# XP_017291399.1, tubulin alpha-1B chain, Kryptolebias marmoratus

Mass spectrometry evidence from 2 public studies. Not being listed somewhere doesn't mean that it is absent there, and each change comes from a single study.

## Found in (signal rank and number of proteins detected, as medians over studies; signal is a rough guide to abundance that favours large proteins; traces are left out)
- gonad  no. 60 of 370 (1 study)
- liver  no. 190 of 800 (1 study)
- forebrain  no. 270 of 1200 (1 study)